**Polar metabolites and lysolipids in untreated human acute myeloid leukemia cell lines (positive-ion LC-MS)**

Eight cytogenetically distinct human acute myeloid leukemia (AML) cell lines were grown for 24 hours without drug, then washed and pelleted. Cell extracts were analysed by reversed-phase liquid chromatography with mass spectrometry in positive ion mode. These untreated cells are the baseline for a study of the nucleoside analog cytarabine.

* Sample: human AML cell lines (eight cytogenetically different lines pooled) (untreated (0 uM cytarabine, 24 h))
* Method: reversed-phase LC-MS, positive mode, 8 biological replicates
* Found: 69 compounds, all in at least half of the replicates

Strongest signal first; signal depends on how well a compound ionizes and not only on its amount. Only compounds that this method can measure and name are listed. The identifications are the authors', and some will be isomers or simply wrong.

{"rank": 1, "compound": "Leucine"}
{"rank": 2, "compound": "Valine or 5-Aminopentanoic acid or Norvaline"}
{"rank": 3, "compound": "Phenylalanine"}
{"rank": 4, "compound": "Betaine"}
{"rank": 5, "compound": "Isoleucine"}
{"rank": 6, "compound": "Phosphocholine"}
{"rank": 7, "compound": "Arginine"}
{"rank": 8, "compound": "Tyrosine"}
{"rank": 9, "compound": "LPE 18:1"}
{"rank": 10, "compound": "Proline"}
{"rank": 11, "compound": "Methionine"}
{"rank": 12, "compound": "Hypoxanthine"}
{"rank": 13, "compound": "Glutamine"}
{"rank": 14, "compound": "Threonine or Homoserine"}
{"rank": 15, "compound": "LPC 16:0"}
{"rank": 16, "compound": "AMP"}
{"rank": 17, "compound": "Pyroglutamic acid"}
{"rank": 18, "compound": "Hexose"}
{"rank": 19, "compound": "Tryptophan"}
{"rank": 20, "compound": "N-Acetylneuraminic acid"}
{"rank": 21, "compound": "Guanine"}
{"rank": 22, "compound": "LPC 18:0"}
{"rank": 23, "compound": "GMP"}
{"rank": 24, "compound": "LPC 16:1"}
{"rank": 25, "compound": "Alanine or Sarcosine"}
{"rank": 26, "compound": "Cytidine"}
{"rank": 27, "compound": "Serine"}
{"rank": 28, "compound": "Nicotinamide"}
{"rank": 29, "compound": "Glycerol"}
{"rank": 30, "compound": "Carnitine"}
{"rank": 31, "compound": "Urocanic acid"}
{"rank": 32, "compound": "Aspartic acid"}
{"rank": 33, "compound": "Adenine"}
{"rank": 34, "compound": "Creatinine"}
{"rank": 35, "compound": "Asparagine"}
{"rank": 36, "compound": "Uridine"}
{"rank": 37, "compound": "Citrulline"}
{"rank": 38, "compound": "UMP"}
{"rank": 39, "compound": "Pyridoxal"}
{"rank": 40, "compound": "CMP"}
{"rank": 41, "compound": "Glucosamine or Mannosamine"}
{"rank": 42, "compound": "Citric acid"}
{"rank": 43, "compound": "Adenosine"}
{"rank": 44, "compound": "Taurine"}
{"rank": 45, "compound": "Pentose"}
{"rank": 46, "compound": "N-Acetylaspartic acid"}
{"rank": 47, "compound": "Hydroxyproline"}
{"rank": 48, "compound": "N-Acetylhexosamine"}
{"rank": 49, "compound": "Lysine"}
{"rank": 50, "compound": "Allothreonine"}
{"rank": 51, "compound": "Glycine"}
{"rank": 52, "compound": "N-Acetylleucine"}
{"rank": 53, "compound": "Cytosine"}
{"rank": 54, "compound": "Methylhistidine"}
{"rank": 55, "compound": "4-Guanidinobutanoic acid"}
{"rank": 56, "compound": "Phosphoethanolamine"}
{"rank": 57, "compound": "Cysteine"}
{"rank": 58, "compound": "Hexose phosphate"}
{"rank": 59, "compound": "Uracil"}
{"rank": 60, "compound": "Hexose disaccharide"}
{"rank": 61, "compound": "Deoxycarnitine"}
{"rank": 62, "compound": "Hexose 6-phosphate"}
{"rank": 63, "compound": "Histamine"}
{"rank": 64, "compound": "Pipecolic acid"}
{"rank": 65, "compound": "D-Malic acid"}
{"rank": 66, "compound": "Histidine"}
{"rank": 67, "compound": "3'-CMP"}
{"rank": 68, "compound": "AICAR monophosphate"}
{"rank": 69, "compound": "3-Methylhistamine"}

The free amino acids lead the list, especially the branched-chain ones (leucine, valine, isoleucine) and the aromatic ones (phenylalanine, tyrosine). The choline metabolites betaine and phosphocholine also rank high, along with several lysophospholipids. Each replicate is a different cell line, so the profile averages over lines that differ in karyotype and metabolism.